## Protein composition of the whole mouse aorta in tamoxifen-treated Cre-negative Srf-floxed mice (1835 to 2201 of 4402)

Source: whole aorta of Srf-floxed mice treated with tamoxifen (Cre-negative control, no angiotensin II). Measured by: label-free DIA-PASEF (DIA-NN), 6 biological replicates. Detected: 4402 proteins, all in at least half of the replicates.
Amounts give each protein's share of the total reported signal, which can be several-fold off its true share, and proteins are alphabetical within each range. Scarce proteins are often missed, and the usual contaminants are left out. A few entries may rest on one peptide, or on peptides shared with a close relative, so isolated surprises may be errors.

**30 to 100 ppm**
• Aak1, Isoform of Q3UHJ0, AP2-associated protein kinase 1
• Abcb1b/Abcb1a, ATP-dependent translocase ABCB1
• Abcc1, Multidrug resistance-associated protein 1
• Abhd12, Lysophosphatidylserine lipase ABHD12
• Ablim1, Actin-binding LIM protein 1
• Acaa1a, 3-ketoacyl-CoA thiolase A, peroxisomal
• Acat2, Acetyl-CoA acetyltransferase, cytosolic
• Acbd3, Golgi resident protein GCP60
• Ada, Adenosine deaminase
• Adam17, Disintegrin and metalloproteinase domain-containing protein 17
• Adgre5, Adhesion G protein-coupled receptor E5
• Adh5, Alcohol dehydrogenase class-3
• Agk, Acylglycerol kinase, mitochondrial
• Ago2, Protein argonaute-2
• Ahsg, Alpha-2-HS-glycoprotein
• Akap8, A-kinase anchor protein 8
• Akr1b7, Aldo-keto reductase family 1 member B7
• Alcam, CD166 antigen
• Aldh1a1, Aldehyde dehydrogenase 1A1
• Aldh3a1, Aldehyde dehydrogenase, dimeric NADP-preferring
• Aldh4a1, Delta-1-pyrroline-5-carboxylate dehydrogenase, mitochondrial
• Ank1, Ankyrin-1
• Ap3b1, AP-3 complex subunit beta-1
• Apex1, DNA repair nuclease/redox regulator APEX1
• Apip, Methylthioribulose-1-phosphate dehydratase
• Arfgap1, ADP-ribosylation factor GTPase-activating protein 1
• Arfgap3, ADP-ribosylation factor GTPase-activating protein 3
• Arhgap10, Rho GTPase-activating protein 10
• Arl2, ADP-ribosylation factor-like protein 2
• Armc10, Armadillo repeat-containing protein 10
• Arpc1a, Actin-related protein 2/3 complex subunit 1A
• Ass1, Argininosuccinate synthase
• Atad1, Outer mitochondrial transmembrane helix translocase
• Ate1, Arginyl-tRNA--protein transferase 1
• Atg7, Ubiquitin-like modifier-activating enzyme ATG7
• Atp6v0a1, V-type proton ATPase 116 kDa subunit a 1
• Atp6v1c1, V-type proton ATPase subunit C 1
• Atp6v1h, V-type proton ATPase subunit H
• Atxn2l, Ataxin-2-like protein
• Baz2a, Bromodomain adjacent to zinc finger domain protein 2A
• Bles03, UPF0696 protein C11orf68 homolog
• Blmh, Bleomycin hydrolase
• Brk1, Protein BRICK1
• C1qb, Complement C1q subcomponent subunit B
• C1qtnf5, Complement C1q tumor necrosis factor-related protein 5
• Cacybp, Calcyclin-binding protein
• Capza2, F-actin-capping protein subunit alpha-2
• Card19, Caspase recruitment domain-containing protein 19
• Cbfb, Core-binding factor subunit beta
• Ccdc141, Coiled-coil domain-containing protein 141
• Ccdc3, Coiled-coil domain-containing protein 3
• Cd2ap, CD2-associated protein
• Cd93, Complement component C1q receptor
• Cdc42ep1, Cdc42 effector protein 1
• Cdh1, Cadherin-1
• Cfb, Complement factor B
• Cherp, Calcium homeostasis endoplasmic reticulum protein
• Chmp1a, Charged multivesicular body protein 1a
• Chmp1b1, Charged multivesicular body protein 1B1
• Chmp1b2, Charged multivesicular body protein 1B2
• Chmp3, Charged multivesicular body protein 3
• Cirbp, Cold-inducible RNA-binding protein
• Clic5, Chloride intracellular channel protein 5
• Clip2, CAP-Gly domain-containing linker protein 2
• Cmas, N-acylneuraminate cytidylyltransferase
• Cnbp, CCHC-type zinc finger nucleic acid binding protein
• Col4a3, Collagen alpha-3(IV) chain
• Colec12, Collectin-12
• Cops7a, COP9 signalosome complex subunit 7a
• Coq8a, Atypical kinase COQ8A, mitochondrial
• Cpne2, Copine-2
• Cpq, Carboxypeptidase Q
• Creld1, Protein disulfide isomerase Creld1
• Crtap, Cartilage-associated protein
• Csnk2a1, Casein kinase II subunit alpha
• Ctbp1, C-terminal-binding protein 1
• Ctnna1, Catenin alpha-1
• Ctsc, Dipeptidyl peptidase 1
• Cul3, Cullin-3
• Cuta, Protein CutA
• Cyp20a1, Cytochrome P450 20A1
• Cyp2e1, Cytochrome P450 2E1
• Czib, CXXC motif containing zinc binding protein
• Dbt, Lipoamide acyltransferase component of branched-chain alpha-keto acid dehydrogenase complex, mitochondrial
• Dcakd, Dephospho-CoA kinase domain-containing protein
• Ddx21, Nucleolar RNA helicase 2
• Dennd10, DENN domain-containing protein 10
• Dguok, Deoxyguanosine kinase, mitochondrial
• Dhrs1, Dehydrogenase/reductase SDR family member 1
• Diaph2, Protein diaphanous homolog 2
• Dip2c, Isoform of E9PWR4, Dip2c protein
• Dmac1, Distal membrane-arm assembly complex protein 1
• Dnajb5, DnaJ homolog subfamily B member 5
• Dnajc10, DnaJ homolog subfamily C member 10
• Dnm1, Dynamin-1
• Dock7, Dedicator of cytokinesis protein 7
• Dock8, Dedicator of cytokinesis protein 8
• Dpp3, Dipeptidyl peptidase 3
• Dpp7, Dipeptidyl peptidase 2
• Dpy30, Protein dpy-30 homolog
• Dpysl5, Dihydropyrimidinase-related protein 5
• Dtd2, D-aminoacyl-tRNA deacylase 2
• Eci2, Enoyl-CoA delta isomerase 2
• Ecm2, Extracellular matrix protein 2
• Ecpas, Proteasome adapter and scaffold protein ECM29
• Eif2a, Eukaryotic translation initiation factor 2A
• Eif3d, Eukaryotic translation initiation factor 3 subunit D
• Eif3h, Eukaryotic translation initiation factor 3 subunit H
• Eif3j1/Eif3j2, Eukaryotic translation initiation factor 3 subunit J-A
• Elmo2, Engulfment and cell motility protein 2
• Emb, Embigin
• Emc8, ER membrane protein complex subunit 8
• Epdr1, Mammalian ependymin-related protein 1
• Erlin2, Erlin-2
• Erp29, Endoplasmic reticulum resident protein 29
• F2, Prothrombin
• F3, Tissue factor
• Fahd2a, Oxaloacetate tautomerase Fahd2a, mitochondrial
• Fam91a1, Protein FAM91A1
• Fam98b, Protein FAM98B
• Fbxo30, F-box only protein 30
• Fbxo4, F-box only protein 4
• Fcgrt, IgG receptor FcRn large subunit p51
• Fdps, Farnesyl pyrophosphate synthase
• Fech, Ferrochelatase, mitochondrial
• Fmnl3, Formin-like protein 3
• Fryl, FRY-like transcription coactivator
• Fstl1, Follistatin-related protein 1
• Fubp1, Far upstream element-binding protein 1
• Fxr2, RNA-binding protein FXR2
• Fyco1, FYVE and coiled-coil domain-containing protein 1
• G3bp2, Ras GTPase-activating protein-binding protein 2
• Gaa, Lysosomal alpha-glucosidase
• Galk2, N-acetylgalactosamine kinase
• Galm, Galactose mutarotase
• Galnt2, Polypeptide N-acetylgalactosaminyltransferase 2
• Gbf1, Golgi-specific brefeldin A-resistance guanine nucleotide exchange factor 1
• Gfus, GDP-L-fucose synthase
• Gga1, ADP-ribosylation factor-binding protein GGA1
• Gns, N-acetylglucosamine-6-sulfatase
• Golim4, Golgi integral membrane protein 4
• Gosr2, Golgi SNAP receptor complex member 2
• Gp1ba, Platelet glycoprotein Ib alpha chain
• Gpx7, Glutathione peroxidase 7
• Gsk3a, Glycogen synthase kinase-3 alpha
• Gss, Glutathione synthetase
• Gtf2i, General transcription factor II-I
• H1-1, Histone H1.1
• Hagh, Hydroxyacylglutathione hydrolase, mitochondrial
• Hcfc1, Host cell factor 1
• Hcls1, Hematopoietic lineage cell-specific protein
• Hdhd2, Haloacid dehalogenase-like hydrolase domain-containing protein 2
• Hnmt, Histamine N-methyltransferase
• Hnrnph2, Heterogeneous nuclear ribonucleoprotein H2
• Hprt1, Hypoxanthine-guanine phosphoribosyltransferase
• Hs1bp3, HCLS1-binding protein 3
• Hs6st3, Heparan-sulfate 6-O-sulfotransferase 3
• Hspa12a, Heat shock 70 kDa protein 12A
• Hspa4l, Heat shock 70 kDa protein 4L
• Iah1, Isoamyl acetate-hydrolyzing esterase 1 homolog
• Icam1, Intercellular adhesion molecule 1
• Igf2r, Cation-independent mannose-6-phosphate receptor
• Ik, Protein Red
• Ilkap, Integrin-linked kinase-associated serine/threonine phosphatase 2C
• Inpp4a, Inositol polyphosphate-4-phosphatase type I A
• Itch, E3 ubiquitin-protein ligase Itchy
• Itih1, Inter-alpha-trypsin inhibitor heavy chain H1
• Itsn2, Intersectin-2
• Kank4, KN motif and ankyrin repeat domain-containing protein 4
• Kidins220, Isoform of E9Q9B7, Kinase D-interacting substrate 220
• Kif1c, Kinesin-like protein KIF1C
• Klc1, Kinesin light chain 1
• Kpna3, Importin subunit alpha-4
• Ktn1, Isoform of Q61595, Kinectin
• L3hypdh, Trans-L-3-hydroxyproline dehydratase
• Lancl1, Glutathione S-transferase LANCL1
• Lemd3, Inner nuclear membrane protein Man1
• Lmf1, Lipase maturation factor 1
• Lonp1, Lon protease homolog, mitochondrial
• Lrrc40, Leucine-rich repeat-containing protein 40
• Lyz1, Lysozyme C-1
• Man2a1, Alpha-mannosidase 2
• Man2c1, Alpha-mannosidase 2C1
• Mapkapk2, MAP kinase-activated protein kinase 2
• Marcks, Myristoylated alanine-rich C-kinase substrate
• Mcts1, Malignant T-cell-amplified sequence 1
• Mlst8, Target of rapamycin complex subunit LST8
• Mmp17, Matrix metalloproteinase-17
• Mob1b/Mob1a, MOB kinase activator 1B
• Mob4, MOB-like protein phocein
• Mpst, 3-mercaptopyruvate sulfurtransferase
• Mrc2, C-type mannose receptor 2
• mt-Nd3, NADH-ubiquinone oxidoreductase chain 3
• Mtfr1l, Mitochondrial fission regulator 1-like
• Mxra7, Matrix-remodeling-associated protein 7
• Mxra8, Matrix remodeling-associated protein 8
• Naa50, N-alpha-acetyltransferase 50
• Naca, Nascent polypeptide-associated complex subunit alpha, muscle-specific form
• Naga, Alpha-N-acetylgalactosaminidase
• Nagk, N-acetyl-D-glucosamine kinase
• Napa, Alpha-soluble NSF attachment protein
• Napg, Gamma-soluble NSF attachment protein
• Nbeal1, Neurobeachin-like 1
• Ndufa12, NADH dehydrogenase [ubiquinone] 1 alpha subcomplex subunit 12
• Ndufa6, NADH dehydrogenase [ubiquinone] 1 alpha subcomplex subunit 6
• Ndufab1, Acyl carrier protein, mitochondrial
• Ndufs5, NADH dehydrogenase [ubiquinone] iron-sulfur protein 5
• Nek7, Serine/threonine-protein kinase Nek7
• Nif3l1, NIF3-like protein 1
• Npc2, NPC intracellular cholesterol transporter 2
• Npm1, Nucleophosmin
• Nqo2, Ribosyldihydronicotinamide dehydrogenase [quinone]
• Nup155, Nuclear pore complex protein Nup155
• Nup214, Nuclear pore complex protein Nup214
• Ocrl, Inositol polyphosphate 5-phosphatase OCRL
• Opa3, Optic atrophy 3 protein homolog
• Osbpl3, Oxysterol-binding protein-related protein 3
• P3h1, Prolyl 3-hydroxylase 1
• Pacsin3, Protein kinase C and casein kinase II substrate protein 3
• Pald1, Paladin
• Pank4, 4'-phosphopantetheine phosphatase
• Pdcd5, Programmed cell death protein 5
• Pde3a, cGMP-inhibited 3',5'-cyclic phosphodiesterase 3A
• Pdgfra, Platelet-derived growth factor receptor alpha
• Pdk2, [Pyruvate dehydrogenase (acetyl-transferring)] kinase isozyme 2, mitochondrial
• Pdk3, [Pyruvate dehydrogenase (acetyl-transferring)] kinase isozyme 3, mitochondrial
• Pdp1, [Pyruvate dehydrogenase [acetyl-transferring]]-phosphatase 1, mitochondrial
• Pdpk1, 3-phosphoinositide-dependent protein kinase 1
• Pfdn1, Prefoldin subunit 1
• Phldb1, Pleckstrin homology-like domain family B member 1
• Pi4ka, Phosphatidylinositol 4-kinase alpha
• Pigk, GPI-anchor transamidase
• Pik3r1, Phosphatidylinositol 3-kinase regulatory subunit alpha
• Pik3r4, Phosphoinositide 3-kinase regulatory subunit 4
• Pitpnm2, Membrane-associated phosphatidylinositol transfer protein 2
• Pkn1, Serine/threonine-protein kinase N1
• Pkp4, Plakophilin-4
• Pla2g4a, Cytosolic phospholipase A2
• Plaa, Phospholipase A-2-activating protein
• Plbd2, Putative phospholipase B-like 2
• Plek, Pleckstrin
• Plxnb2, Plexin-B2
• Ppic, Peptidyl-prolyl cis-trans isomerase C
• Ppil1, Peptidyl-prolyl cis-trans isomerase-like 1
• Ppm1b, Protein phosphatase 1B
• Ppp1ca, Serine/threonine-protein phosphatase PP1-alpha catalytic subunit
• Ppp1r14a, Protein phosphatase 1 regulatory subunit 14A
• Pptc7, Protein phosphatase PTC7 homolog
• Prkag1, 5'-AMP-activated protein kinase subunit gamma-1
• Procr, Endothelial protein C receptor
• Prpf8, Pre-mRNA-processing-splicing factor 8
• Prrc1, Protein PRRC1
• Psmb3, Proteasome subunit beta type-3
• Psmd12, 26S proteasome non-ATPase regulatory subunit 12
• Psmg2, Proteasome assembly chaperone 2
• Psph, Phosphoserine phosphatase
• Ptgfrn, Prostaglandin F2 receptor negative regulator
• Ptgs1, Prostaglandin G/H synthase 1
• Ptk2, Focal adhesion kinase 1
• Ptp4a1, Protein tyrosine phosphatase type IVA 1
• Ptprj, Receptor-type tyrosine-protein phosphatase eta
• Ptprm, Receptor-type tyrosine-protein phosphatase mu
• Pxn, Paxillin
• Rab39a, Ras-related protein Rab-39A
• Rad23a, UV excision repair protein RAD23 homolog A
• Raly, RNA-binding protein Raly
• Rasip1, Ras-interacting protein 1
• Rbm12, RNA-binding protein 12
• Rheb, GTP-binding protein Rheb
• Rnase4, Ribonuclease 4
• Rnaset2a/Rnaset2b, Ribonuclease T2-A
• Rpl23, Large ribosomal subunit protein uL14
• Rpl30, Large ribosomal subunit protein eL30
• Rpl38, Large ribosomal subunit protein eL38
• Rprd1b, Regulation of nuclear pre-mRNA domain-containing protein 1B
• Rps23, Small ribosomal subunit protein uS12
• Rps24, Small ribosomal subunit protein eS24
• Rragc, Ras-related GTP-binding protein C
• RtcA, RNA 3'-terminal phosphate cyclase
• RTRAF, RNA transcription, translation and transport factor protein
• Rxra/Rxrb, Retinoic acid receptor RXR-alpha
• Saa1, Serum amyloid A-1 protein
• Scamp2, Secretory carrier-associated membrane protein 2
• Scfd2, Sec1 family domain-containing protein 2
• Sec23ip, SEC23-interacting protein
• Sec31b, Protein transport protein Sec31B
• Selenof, Selenoprotein F
• Serpina3n, Serine protease inhibitor A3N
• Serpinb1a, Leukocyte elastase inhibitor A
• Serpind1, Heparin cofactor 2
• Serpine1, Plasminogen activator inhibitor 1
• Sf3a1, Splicing factor 3A subunit 1
• Sf3b2, Splicing factor 3B subunit 2
• Sgta, Small glutamine-rich tetratricopeptide repeat-containing protein alpha
• Sh3d21, SH3 domain-containing protein 21
• Sigmar1, Sigma non-opioid intracellular receptor 1
• Slc25a22, Mitochondrial glutamate carrier 1
• Slc25a46, Mitochondrial outer membrane protein SLC25A46
• Slc2a1, Solute carrier family 2, facilitated glucose transporter member 1
• Slc9a6, Sodium/hydrogen exchanger 6
• Slk, STE20-like serine/threonine-protein kinase
• Smarcc1, SWI/SNF complex subunit SMARCC1
• Smarcd3, SWI/SNF-related matrix-associated actin-dependent regulator of chromatin subfamily D member 3
• Snap23, Synaptosomal-associated protein 23
• Snrnp40, U5 small nuclear ribonucleoprotein 40 kDa protein
• Snrnp70, U1 small nuclear ribonucleoprotein 70 kDa
• Snrpc, U1 small nuclear ribonucleoprotein C
• Snu13, NHP2-like protein 1
• Snx1, Sorting nexin-1
• Spart, Spartin
• Spcs3, Signal peptidase complex subunit 3
• Specc1l, Cytospin-A
• Sqor, Sulfide:quinone oxidoreductase, mitochondrial
• Src, Proto-oncogene tyrosine-protein kinase Src
• Srsf6, Serine/arginine-rich splicing factor 6
• Ssrp1, FACT complex subunit SSRP1
• Sts, Steryl-sulfatase
• Stx2, Syntaxin-2
• Stx4, Syntaxin-4
• Sub1, Activated RNA polymerase II transcriptional coactivator p15
• Sulf2, Extracellular sulfatase Sulf-2
• Sun1, SUN domain-containing protein 1
• Suox, Sulfite oxidase, mitochondrial
• Supt5h, Transcription elongation factor SPT5
• Swap70, Switch-associated protein 70
• Tapbp, Tapasin
• Tbca, Tubulin-specific chaperone A
• Tbck, TBC domain-containing protein kinase-like protein
• Tceal5/Tceal3, Transcription elongation factor A protein-like 5
• Tcn2, Transcobalamin-2
• Timm8a1, Mitochondrial import inner membrane translocase subunit Tim8 A
• Timm9, Mitochondrial import inner membrane translocase subunit Tim9
• Tjp2, Tight junction protein 2
• Tln2, Talin-2
• Tm9sf2, Transmembrane 9 superfamily member 2
• Tmem254, Transmembrane protein 254
• Tmem65, Transmembrane protein 65
• Tmlhe, Trimethyllysine dioxygenase, mitochondrial
• Tmod1, Tropomodulin-1
• Tnpo1, Transportin-1
• Tor1aip1, Torsin-1A-interacting protein 1
• Tprg1l, Tumor protein p63-regulated gene 1-like protein
• Trmt112, Multifunctional methyltransferase subunit TRM112-like protein
• Tsr2, Pre-rRNA-processing protein TSR2 homolog
• Ttc38, Tetratricopeptide repeat protein 38
• Ttc41, Tetratricopeptide repeat protein 41
• Ube2e1/Ube2e3/Ube2e2, Ubiquitin-conjugating enzyme E2 E1
• Ube2j1, Ubiquitin-conjugating enzyme E2 J1
• Uchl3, Ubiquitin carboxyl-terminal hydrolase isozyme L3
• Uevld, Ubiquitin-conjugating enzyme E2 variant 3
• Ufl1, E3 UFM1-protein ligase 1
• Urod, Uroporphyrinogen decarboxylase
• Usp9x, Ubiquitin carboxyl-terminal hydrolase 9X
• Vamp8, Vesicle-associated membrane protein 8
• Vps25, Vacuolar protein-sorting-associated protein 25
• Vps33a, Vacuolar protein sorting-associated protein 33A
• Vwa8, von Willebrand factor A domain-containing protein 8
• Wasl, Actin nucleation-promoting factor WASL
• Wdr13, WD repeat-containing protein 13
• Wnk1, Serine/threonine-protein kinase WNK1
• Xdh, Xanthine dehydrogenase/oxidase
• Yap1, Transcriptional coactivator YAP1
• Ybx1, Y-box-binding protein 1
• Ybx3, Y-box-binding protein 3
• Ythdf3, YTH domain-containing family protein 3
• Znf22, Zinc finger protein 22
• Znf326, DBIRD complex subunit ZNF326